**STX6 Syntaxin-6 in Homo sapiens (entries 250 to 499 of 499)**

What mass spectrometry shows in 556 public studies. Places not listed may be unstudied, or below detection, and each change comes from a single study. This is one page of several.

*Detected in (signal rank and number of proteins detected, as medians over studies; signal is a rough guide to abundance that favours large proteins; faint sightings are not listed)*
tumor pericytes  #3600 of 5600 (1 study)
neutrophils  #3400 of 5000 (1 study)
SW1990 cells  #4000 of 7000 (1 study)
colorectal cancer organoids  #3800 of 6300 (2 studies, 3700 to 4000)
iPSC-derived retinal pigment epithelium  #4200 of 7600 (1 study)
MDA-MB-468 cells  #4500 of 8800 (2 studies, 4500 to 4600)
KBM-7 cells  #4200 of 7500 (1 study)
HFFF-TERT fibroblasts (Homo sapiens with human cytomegalovirus)  #3700 of 5800 (1 study)
DU145 cells  #3800 of 6200 (2 studies)
lentoid bodies  #4500 of 8700 (1 study)
neural progenitor cells  #4000 of 6700 (2 studies, 3400 to 4600)
HAP1 cells  #4200 of 7200 (7 studies, 2800 to 4900)
induced hepatocytes  #3700 of 5900 (1 study)
HFFF-TERT fibroblasts (Homo sapiens with Human betaherpesvirus 5)  #4300 of 7800 (1 study)
K029A cells  #3900 of 6300 (1 study)
HMy2.C1R cells  #4300 of 7700 (1 study)
ovarian tumor  #4200 of 7300 (3 studies, 3800 to 5000)
PEO1 cells  #3900 of 6300 (1 study)
AMO-1 cells  #3600 of 5300 (1 study)
Huh7 cells  #4200 of 7300 (8 studies, middle half 3600 to 4400)
Huh7 cells (Homo sapiens with Severe acute respiratory syndrome coronavirus 2)  #4300 of 7600 (1 study)
SK-N-BE(2) cells (Homo sapiens with Human alphaherpesvirus 3)  #3700 of 5600 (1 study)
exocrine pancreas  #4100 of 6700 (1 study)
DAOY cells  #4200 of 7000 (1 study)
T-REx-293 cells  #4700 of 8900 (1 study)
PC-3 cells  #4300 of 7500 (5 studies, 4100 to 5200)
low-grade serous ovarian carcinoma cell lines  #3700 of 5500 (1 study)
SW1463 cells  #4700 of 8600 (1 study)
bone marrow mesenchymal stromal cells  #3900 of 5800 (1 study)
LS180 cells  #5300 of 11000 (1 study)
HCCLM3 cells  #3900 of 5800 (1 study)
retinal pigment epithelium  #4300 of 7100 (1 study)
SCaBER cells  #3800 of 5400 (1 study)
melanoma  #4400 of 7400 (2 studies, 4100 to 4700)
LPS141 cells  #4200 of 6600 (1 study)
OE33 cells  #3800 of 5500 (1 study)
PSN1 cells  #4900 of 8900 (1 study)
kidney tubulointerstitium  #4300 of 6800 (1 study)
VL-17A cells  #4000 of 6100 (1 study)
KCNR cells  #4800 of 8700 (1 study)
Ewing sarcoma xenograft tumors (Homo sapiens with Mus musculus)  #3900 of 5600 (1 study)
embryoid bodies  #4400 of 7200 (1 study)
SaOS-2 cells  #4400 of 7000 (1 study)
liver metastasis  #4400 of 7000 (1 study)
NCI-H292 cells  #4000 of 6000 (1 study)
medulloblastoma tumor  #4700 of 8300 (1 study)
A431 cells  #4600 of 7900 (3 studies, 2600 to 5100)
lung tumor  #4000 of 5900 (2 studies, 3200 to 4800)
TEX cells  #4300 of 6800 (1 study)
OVCAR-8 cells  #4300 of 6600 (1 study)
Huh7 cells (Homo sapiens with MERS coronavirus)  #4300 of 6900 (1 study)
MRC-5 cells (Homo sapiens with Simian adenovirus Y25 with Severe acute respiratory syndrome coronavirus 2)  #4000 of 5900 (1 study)
RCC4 cells  #4200 of 6300 (1 study)
pericytes  #4300 of 6500 (1 study)
LM2 cells  #4500 of 7400 (1 study)
MRC-5 cells  #4100 of 5900 (1 study)
cultured cancer cells  #4800 of 8300 (1 study)
ARPE-19 cells  #4800 of 8300 (1 study)
synovial fibroblasts  #4100 of 6000 (1 study)
proximal tubular epithelial cells  #4200 of 6400 (1 study)
VCaP cells  #4500 of 7100 (1 study)
skin tumor  #4300 of 6500 (1 study)
luminal progenitor cells  #4100 of 5800 (1 study)
urothelial cells (Homo sapiens with BK polyomavirus)  #4700 of 7500 (1 study)
SW620 cells  #4500 of 6800 (3 studies, 3800 to 4600)
SH-SY5Y cells  #4900 of 8000 (10 studies, middle half 4300 to 5300)
D283 Med cells  #5300 of 9600 (1 study)
urothelial cells  #4700 of 7500 (1 study)
liver sinusoidal endothelial cells  #4500 of 6800 (1 study)
A549-ACE2 cells (Homo sapiens with Severe acute respiratory syndrome coronavirus 2)  #4400 of 6300 (1 study)
293T cells  #4800 of 7600 (1 study)
midbrain organoids  #4400 of 6300 (1 study)
A549-ACE2 cells  #4400 of 6300 (1 study)
RKO cells  #4700 of 7300 (3 studies, 4700 to 4900)
A-498 cells  #4800 of 7400 (1 study)
hTERT RPE-1 cells  #4900 of 7800 (2 studies, 4800 to 5000)
1BR3-hTERT cells  #4800 of 7400 (1 study)
MCF7 and T47D cells  #4800 of 7400 (1 study)
MAST109 cells  #5200 of 8700 (1 study)
transplanted colon organoids  #4600 of 6700 (1 study)
293T cells (Homo sapiens with Severe acute respiratory syndrome coronavirus 2)  #4900 of 7600 (1 study)
organotypic epidermis  #4600 of 6700 (1 study)
Mast97 cells  #5300 of 8700 (1 study)
1321N1 cells  #5900 of 11000 (1 study)
NCI-H1568 cells  #4800 of 7200 (1 study)
U937 cells  #4900 of 7300 (1 study)
NALM-6 cells  #5100 of 8100 (1 study)
hESC-derived organoids  #4900 of 7200 (1 study)
breast  #4900 of 7300 (1 study)
BLM cells  #5100 of 7700 (1 study)
MEL202 R625G-DEG cells  #5200 of 7900 (1 study)
OV81.2 cells  #5000 of 7200 (1 study)
glioma stem cells  #5400 of 8500 (2 studies, 4700 to 6100)
kidney tubular epithelial cells  #5600 of 9200 (1 study)
NCI-H1975 cells  #5300 of 7900 (1 study)
JJN-3 cells  #5500 of 8400 (1 study)
RC-K8 cells  #5400 of 7800 (1 study)
SNU-C5 cells (Homo sapiens with Escherichia coli)  #6100 of 9100 (1 study)

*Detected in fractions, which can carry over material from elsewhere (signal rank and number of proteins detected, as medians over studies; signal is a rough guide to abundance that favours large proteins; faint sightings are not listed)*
NB-EBC1 cells, plasma membrane  #280 of 5000 (1 study)
MRC-5 cells, membranes  #240 of 2800 (1 study)
IMR-5 cells, plasma membrane  #330 of 4500 (1 study)
HEK293T cells, lysosomes  #290 of 2700 (1 study)
SK-N-BE(2)-C cells, plasma membrane  #490 of 4900 (1 study)
Kelly cells, plasma membrane  #430 of 3400 (1 study)
myoblasts, membranes  #420 of 3000 (1 study)
A549 cells, early endosomes (Homo sapiens with Influenza A virus)  #710 of 7400 (1 study)
A549 cells, late endosomes (Homo sapiens with Influenza A virus)  #730 of 7200 (1 study)
rhabdomyosarcoma cells, membranes  #580 of 4500 (1 study)
NGP cells, plasma membrane  #730 of 5500 (1 study)
P493-6 cells, membranes  #670 of 2700 (1 study)
SH-SY5Y cells, plasma membrane  #880 of 4600 (1 study)
neuroblastoma xenograft, plasma membrane  #870 of 4300 (1 study)
SK-N-AS cells, plasma membrane  #880 of 4400 (1 study)
NLF cells, plasma membrane  #1200 of 4300 (1 study)
glioblastoma cells, mitochondria-associated membranes  #1800 of 7500 (1 study)

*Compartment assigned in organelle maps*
Golgi apparatus, including endosome and lysosome  HCC827 cells, MCF7 cells, NCI-H322 cells, U251 cells

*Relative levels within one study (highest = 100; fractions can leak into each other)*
MCF7 cells 100, HCC1419 cells 77, T47D cells 69, MDA-MB-157 cells 62, down to HCC1143 cells 36
induced pluripotent stem cells 100, foreskin fibroblasts 79, embryoid bodies 57
SK-MEL-3 cells 100, A375 cells 61, SK-MEL-1 cells 42, G-361 cells 40, down to RPMI-7951 cells 37
KYSE-270 cells 100, COR-L24 cells 81, TT cells 45, SU.86.86 cells 43
Caco-2 cells membranes 100, SK-BR-3 cells membranes 74, PNT2 cells membranes 34
CAL-33 cells 100, SK-N-AS cells 56, Jurkat cells 38, HEK293T cells 23
white adipose tissue 100, adipocytes 69, stromal vascular fraction 50
SNU-182 cells 100, PH5CH hepatocytes 81, PLC/PRF/5 cells 75, SNU-387 cells 59, down to HuH-6 cells 34
MCF7 cells 100, SK-MEL-2 cells 75, A431 cells 53, BLM cells 37, down to Jurkat cells 19
Panc 10.05 cells 100, SW1990 cells 55, PANC-1 cells 47, MIA PaCa-2 cells 30, down to AsPC-1 cells 21
SNU-182 cells 100, PH5CM-LTb1 cells 97, PH5CH-LTm cells 87, PH5CH cells 81, down to Huh-6 cells 34
fractions of MDA-MB-231 cells: small extracellular vesicles 100, blebbisomes 45, large extracellular vesicles 35, motile vesicles 22

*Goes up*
human 1BR3-hTERT immortalized fibroblasts; 6 Gy irradiation (48 h) vs untreated, in PBRM1 knockout cells: 1.4× (n=2)
human 22Rv1 prostate cancer cells; long-term zinc treatment vs untreated: 2.8× (n=3)
human A549 cells; NS1 G184R vs NS1 G184 virus (F103/M106 background): 2.1× (n=6)
chromatin fraction of human BLaER1 cells; 24 h after induction vs uninduced, both DMSO vehicle: 2.2× (n=3)
primary human coronary artery endothelial cells cultured for 7 days; 1% O2 vs 20% O2 for 7 days: 2.2× (n=5)
10-week cortical organoids differentiated from human induced pluripotent stem cells vs human induced pluripotent stem cells (UCLiOO017-A-1 line); cortical organoids (IDMA medium) vs undifferentiated iPSCs: 1.5× (n=3)
cultured human cells (FamB set); Torin plus ATR inhibitor vs Torin alone: 1.4× (n=4)
human neural stem cells differentiated in culture for 14 days vs human neural stem cells in culture; 14 days of differentiation (PBS) vs undifferentiated: 1.9× (n=3)
normal human epidermal keratinocytes cultured from neonatal foreskin; Q-VD-OPh vs DMSO vehicle: 1.6× (n=3)
human Hap1 cells; chloroquine vs untreated: 2× (n=2)
human HCT116 colorectal carcinoma cells; auranofin vs untreated control: 2.1× (n=3)
human HEK293T cells; chronic heat stress 39 °C for 1 day vs 37 °C, Hsp90α knockout: 1.5× (n=3)
human HEK293T cells; chronic heat stress 39 °C for 1 day vs 37 °C, Hsp90β knockout: 1.6× (n=3)
human HEK293T cells; chronic heat stress 39 °C for 4 days vs 37 °C, Hsp90β knockout: 1.6× (n=3)
extracellular vesicles from human HEK-293T cells; TSPAN3 overexpression vs CD63 overexpression: 1.6× (n=3)
CD34-positive hematopoietic stem cells from mobilized peripheral blood of healthy donors, expanded in vitro; 14 days on 2D polystyrene vs day 0: 1.6× (n=4)
CD34-positive hematopoietic stem cells from mobilized peripheral blood of healthy donors, expanded in vitro; 14 days on 3D PDMS scaffolds vs day 0: 1.8× (n=4)
human HT-1080 fibrosarcoma cells; miR-940 overexpression vs control pre-miR transfection: 1.6× (n=4)
human HT-1080 fibrosarcoma cells; elesclomol with CuCl2 vs vehicle (DMSO): 1.3× (n=3)
human HT29 colorectal cancer cells; PHD2 and GSTP1 double knockout vs control: 1.7× (n=3)
human Huh7 hepatoma cells; 10 mM FAC vs untreated: 1.7× (n=4)
human Huh7 hepatoma cells; 10 mM FAC with copper vs untreated: 1.5× (n=4)
human K562 leukemia cells; CDS2 knockout vs control sgRNA: 1.5× (n=4)
lysosomes isolated by Lyso-IP from human K562 CRISPRi cells (total lysosomal extract); ATP6V1E1 knockdown vs non-targeting control: 2.3× (n=3)
liver tissue from patients with hepatocellular carcinoma; hepatocellular carcinoma tumor vs adjacent non-tumor tissue: 2.7× (n=124)
human LUHMES cells differentiated towards neurons in culture; day 15 of differentiation vs day 0, wild type: 2.2× (n=3)
human MCF7 breast cancer cells; STARD7 shRNA knockdown vs control shRNA: 1.6× (n=3)
human MDA-MB-231 breast cancer cells; PLXNB2 siRNA knockdown vs control siRNA, both as clusters: 1.7× (n=3)
human MDA-MB-231 breast cancer cells; palbociclib (7 days) vs DMSO, in serum-containing medium: 1.8× (n=2)
human MDA-MB-231 breast cancer cells; palbociclib (7 days) vs DMSO, serum-free medium for the last 24 h: 1.6× (n=3)
WHO grade I meningioma tumour tissue from patients; formalin-fixed paraffin-embedded vs fresh frozen preservation: 2.2× (n=8)
monocyte-derived myeloid cells from healthy human blood donors; CAF-induced MDSC vs immature dendritic cells: 1.6× (n=3)
in vitro differentiated human SGBS adipocytes; 10 µM TBBPA vs DMSO (8 days): 1.9× (n=4)
human SH-SY5Y neuroblastoma cells; retinoic acid in 10% FBS for 6 days vs undifferentiated: 1.9× (n=3)
human SH-SY5Y neuroblastoma cells; retinoic acid then retinoic acid plus TPA in 10% FBS for 6 days vs undifferentiated: 2.9× (n=3)
human SH-SY5Y neuroblastoma cells; retinoic acid in 3% FBS for 6 days vs undifferentiated: 1.6× (n=3)
human SH-SY5Y neuroblastoma cells; retinoic acid then retinoic acid plus TPA in 3% FBS for 6 days vs undifferentiated: 2× (n=3)
human SH-SY5Y neuroblastoma cells; differentiation for 10 days vs undifferentiated, wild type: 1.7× (n=3)
human SKOV3-IP1 ovarian cancer cells; 500 nM decitabine vs untreated: 1.9× (n=3)
intact dorsal forebrain-enriched telencephalic organoids grown from human H9 embryonic stem cells; day 90 vs day 60: 1.3× (n=3)
PMA-differentiated human THP-1 macrophages vs human THP-1 cells; PMA-differentiated M0 macrophages vs undifferentiated THP-1 monocytes: 2.5× (n=3)
small extracellular vesicles from human triple-negative breast cancer cells; chloroquine vs untreated: 1.4× (n=3)
human U2OS osteosarcoma cells; Nutlin-3a (24 h) vs DMSO, in parental cells: 1.6× (n=10)
human U2OS osteosarcoma cells; Nutlin-3a (24 h) vs DMSO, in RFX7 knock-out cells: 1.7× (n=10)
human WaGa Merkel cell carcinoma cells; TA shRNA knockdown vs no knockdown, both with doxycycline for 9 days: 1.9× (n=3)

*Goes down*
human ASC/TERT1 adipose-derived mesenchymal stem cells carrying an empty vector; osteogenic induction for 14 days vs growth medium (day 0), mock control cells: 1.9× (n=3)
human ASC/TERT1 adipose-derived mesenchymal stem cells carrying a control shRNA vector; osteogenic induction for 14 days vs growth medium (day 0), control shRNA cells: 2.2× (n=3)
embryoid bodies differentiated from human hi12 iPSCs vs human hi12 induced pluripotent stem cells; embryoid bodies vs iPSCs: 1.8× (n=3)
extracellular vesicles from human HEK-293T cells; TSPAN2 overexpression vs CD63 overexpression: 21× (n=3)
human HL-60 acute myeloid leukemia cells; venetoclax-azacitidine resistant subline vs parental: 1.6× (n=4)
human Huh7.5 hepatoma cells transduced with lentivirus; Zika virus infection vs mock, in empty-vector control cells: 3× (n=4)
human Huh7.5 hepatoma cells transduced with lentivirus; dengue virus 2 infection vs mock, in empty-vector control cells: 2.9× (n=5)
human hiPSC-derived Ngn2-induced neurons vs human hiPSCs; Ngn2-induced neurons (18 days) vs hiPSCs: 1.8× (n=2)
H9 human embryonic stem cells differentiating into induced neurons by NGN2 induction; day 1 vs day 0 of neuronal differentiation: 1.9× (n=2)
H9 human embryonic stem cells differentiating into induced neurons by NGN2 induction; day 2 vs day 0 of neuronal differentiation: 2.2× (n=2)
H9 human embryonic stem cells differentiating into induced neurons by NGN2 induction; day 4 vs day 0 of neuronal differentiation: 2.4× (n=2)
H9 human embryonic stem cells differentiating into induced neurons by NGN2 induction; day 6 vs day 0 of neuronal differentiation: 2.5× (n=2); this study has 3 more such comparisons
human iPSC-derived cells carrying doxycycline-inducible NGN2, cultured feeder-free; day 7 of neuronal induction vs undifferentiated iPSCs: 1.7× (n=3)
human KOLF2.1J iPSCs differentiated into neurons in culture; day 3 of neuronal differentiation vs undifferentiated iPSCs: 2.6× (n=5)
human KOLF2.1J iPSCs differentiated into neurons in culture; day 7 of neuronal differentiation vs undifferentiated iPSCs: 1.7× (n=5)
human NGN3-inducible iPSC-derived neurons (NGN3m line) differentiated in culture; day 1 vs day 0 of doxycycline-induced NGN3 differentiation: 1.6× (n=3)
human NGN3-inducible iPSC-derived neurons (NGN3m line) differentiated in culture; day 3 vs day 0 of doxycycline-induced NGN3 differentiation: 1.6× (n=3)
human NGN3-inducible iPSC-derived neurons (NGN3m line) differentiated in culture; day 5 vs day 0 of doxycycline-induced NGN3 differentiation: quantified only in Day 0 (n=3)
human Ff-I01 iPSCs differentiated into hepatocyte-like cells in 2D culture; day 4 of differentiation vs day 0 iPSCs: 2.1× (n=2)
human Ff-I01 iPSCs differentiated into hepatocyte-like cells in 2D culture; day 11 of differentiation vs day 0 iPSCs: 1.5× (n=3)
human Ff-I01 iPSCs differentiated into hepatocyte-like cells in 2D culture; day 13 of differentiation vs day 0 iPSCs: 1.5× (n=3)
human Ff-I01 iPSCs differentiated into hepatocyte-like cells in 2D culture; day 21 of differentiation vs day 0 iPSCs: 2× (n=3)
human jejunal enteroids derived from adult stem cells; basal-out suspension culture vs Matrigel culture, both in differentiation medium for 6 days: 2.4× (n=4)
human jejunal enteroids derived from adult stem cells; apical-out suspension culture vs Matrigel culture, both in differentiation medium for 6 days: 3.8× (n=4)
fresh-frozen tumour tissue from patients with liver or bile duct cancers; hepatocellular carcinoma vs intrahepatic cholangiocarcinoma on normal liver: 2.6× (n=6)
human MCF7 breast cancer cells; long-term estrogen-deprived (LTED) vs parental, both serum-starved and unstimulated: 1.7× (n=3)
primary human myotubes differentiated in culture from skeletal muscle myoblasts in serum-free medium; day 10 vs day 1 of differentiation, with IGF1: 1.8× (n=4)
human ReNcell neural stem cells differentiated into neurons; day 8 vs day 0 of neuronal induction, 3D culture: 1.8× (n=2)
human ReNcell neural stem cells differentiated into neurons; day 18 vs day 0 of neuronal induction, 3D culture: 1.8× (n=2)
human pluripotent stem cells differentiating into cerebral organoids; 8 days vs 0 min of differentiation: 1.3× (n=4)
PMA-differentiated human THP-1 macrophages; MVA infection (12 h) vs mock-infected (12 h): 1.6× (n=2)
PMA-differentiated human THP-1 macrophages; MVA infection with cytosine arabinoside (12 h) vs mock-infected (12 h): 1.6× (n=2)
PMA-differentiated human THP-1 macrophages; heat-inactivated MVA (12 h) vs mock-infected (12 h): 1.5× (n=2)
chromatin fraction of human U2OS cells; H2O2 (60 min) vs untreated: quantified only in untreated (n=4)

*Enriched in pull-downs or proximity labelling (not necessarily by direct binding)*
anti-HA pull-downs from human A549 cells expressing HA-tagged viral proteins; HA-SARS-CoV-2 ORF3 pull-down vs control pull-down: quantified only in SARS2 ORF3 (n=4)
PhastID proximity-labeling streptavidin pull-downs from human A549 cells; KRAS G12D PhastID pull-down vs no-bait control: 5.2× (n=3)
GFP-nanobody pull-downs from human endothelial cells expressing mEGFP-tagged proteins; mEGFP-STXBP5 VAMP-like domain pull-down vs mEGFP alone: quantified only in VLD pull-down (n=3)
anti-FLAG pull-downs from human HEK293 cells; FLAG-ACAD11 pull-down vs empty vector control pull-down: 43× (n=5)
anti-HA immunoprecipitates from human HEK293 cells stably expressing GFP or HA-tagged mouse iRhom2; wild-type iRhom2-3xHA pull-down vs GFP control: quantified only in wild-type iRhom2 (n=3)
streptavidin pull-downs of biotinylated proteins from human HEK293 cells; TurboID-CFTR WT pull-down vs non-transfected cells: quantified only in TurboID-CFTR WT (n=4)
GFP-Trap pull-downs from human HEK293 cells overexpressing EGFP-tagged constructs; EGFP-MAST1 truncation mast27 pull-down vs EGFP alone: quantified only in MAST1 trunc 27 (n=3)
GFP-Trap pull-downs from human HEK293 cells overexpressing EGFP-tagged constructs; EGFP-MAST1 truncation mast116 pull-down vs EGFP alone: quantified only in MAST1 trunc 116 (n=3)
GFP-Trap pull-downs from human HEK293 cells overexpressing EGFP-tagged constructs; EGFP-MAST1 truncation mast168 pull-down vs EGFP alone: quantified only in MAST1 trunc 168 (n=3)
click chemistry streptavidin pull-downs (hydroxylamine eluted) from human HEK293T cells; alk-16 labelling vs DMSO, both hydroxylamine eluted: quantified only in alk-16 (n=3)
streptavidin pull-downs of APEX2-biotinylated proteins from human HEK293T cells; late endosome/lysosome APEX2 (LAMTOR1) vs cytosolic APEX2 (NES): 11× (n=3)
streptavidin pull-downs from human HEK293 T-REx cells expressing BirA*-FLAG fusions, induced with tetracycline and treated with biotin; EPHA2-BirA*-FLAG BioID vs YFP-BirA*-FLAG control: quantified only in EPHA2 BioID (n=3)
GFP-Trap pull-downs from lentivirally transduced human HUVECs; mEGFP-SEC22B pull-down vs mEGFP alone pull-down: quantified only in SEC22B-GFP (n=3)
acyl-biotin exchange pull-downs from human umbilical vein endothelial cells (HUVEC); hydroxylamine-treated vs no-hydroxylamine control, oleic acid-treated cells: quantified only in OA +HA (n=2)
anti-GFP pull-downs from human MCF-7 cells overexpressing GFP-tagged proteins vs anti-GFP pull-downs from human MCF-7 cells overexpressing GFP; GFP-TSPN6 pull-down vs GFP alone: quantified only in GFP-TSPN6 (n=4)
anti-FLAG pull-downs from human MDA-MB-231 cells; Flag-UBL3 pull-down vs Flag-UBL3 C113/114A mutant pull-down: quantified only in Flag-UBL3 (n=3)
streptavidin pull-downs of biotinylated proteins from human MRC-5/hTERT lung fibroblasts expressing TurboID fusions; IFNAR1-TurboID vs Lyn11-GFP-TurboID, both with IFN-α2 for 60 min: 3.4× (n=3)
GFP-Trap pull-downs from transfected human RPE-1 cells; LAMTOR1-GFP pull-down vs GFP alone, in USP32 wild-type cells: 6× (n=3)

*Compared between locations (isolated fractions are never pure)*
Homo sapiens CD4+ T cells; membrane/organelle fraction vs cytosol, resting cells: 2.6× higher (n=3)
cortical brain tissue of healthy adult humans; isolated cerebral vessels vs bulk cortical tissue: 4.1× higher (n=4)
Homo sapiens; HepG2 cells vs PH5CH hepatocytes: 1.6× lower (n=3)
Homo sapiens; hiPS cells vs HEK293 cells, both carrying inducible KRAB-dCas9: 2.5× higher (n=3)
extracellular vesicles from human MDA-MB-231 breast cancer cells; MoVes vs small EVs: 4.4× lower (n=3)
Homo sapiens; hSYN1::dTomato+ neurons vs SOX2::EGFP+ progenitors at day 60: 1.5× higher (n=3)
Homo sapiens; PC3 vs 22RV1 cells, both vehicle controls in full medium: 2.5× lower (n=2)
Homo sapiens; whole adipose tissue vs stromal vascular fraction: 2.1× higher (n=7)

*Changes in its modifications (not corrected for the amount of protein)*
S152 phosphorylation (O43752): washed blood platelets from healthy adult volunteers; CRP-XL (10 µg/ml, 5 min) vs resting: 3.2× higher (n=5)
S152 phosphorylation (O43752): human BT-474 cells; 10% serum (10 min) vs untreated: 1.6× lower (n=4)
S152 phosphorylation (O43752): human cardiac myocytes (HCM) in culture; 10% serum (10 min) vs untreated: 1.7× higher (n=4)
S152 phosphorylation (O43752): human retinal pigment epithelial cells; USP7 inhibitor (4 h) vs untreated: 1.9× higher (n=2)
S152 phosphorylation (O43752): human retinal pigment epithelial cells; okadaic acid vs untreated: 2× higher (n=3)
S2 phosphorylation (O43752): human A549 cells; HBSS starvation (1 h) vs fed DMEM: 4× higher (n=6)
S2 phosphorylation (O43752): human BL-2 Burkitt lymphoma cells; 30 min anti-IgM stimulation vs unstimulated, both with DMSO solvent: 1.8× lower (n=2)
S2 phosphorylation (O43752): human BT-474 cells; 10% serum (10 min) vs untreated: 2.6× lower (n=4)
S2 phosphorylation (O43752): human cardiac myocytes (HCM) in culture; 10% serum (10 min) vs untreated: 2× lower (n=4)
S2 phosphorylation (O43752): human DLD-1 cells; 10% serum (10 min) vs untreated: 3.2× lower (n=4)
S2 phosphorylation (O43752): human HepG2 cells; 10% serum (10 min) vs untreated: 2.8× lower (n=4)
S2 phosphorylation (O43752): human MIA PaCa-2 cells; 10% serum (10 min) vs untreated: 2.2× lower (n=4)
S2 phosphorylation (O43752): human ML-1 cells; 10% serum (10 min) vs untreated: 2.7× lower (n=4)
S2 phosphorylation (O43752): human RPE1 epithelial cells; DYRK1B-SFB overexpression (doxycycline, 36 h) vs DYRK1B control line: 1.3× higher (n=2)
S2 phosphorylation (O43752): human RPE-1 retinal pigment epithelial cells; DYRK1A(WT)-SFB overexpression vs parental: 1.9× higher (n=4)
S2 phosphorylation (O43752): human RPE-1 retinal pigment epithelial cells; kinase-dead DYRK1A(K188R)-SFB vs wild-type DYRK1A-SFB overexpression: 2.2× lower (n=4)
S2 phosphorylation (O43752): human pluripotent stem cells differentiating into cerebral organoids; 8 days vs 0 min of differentiation: 1.5× lower (n=4)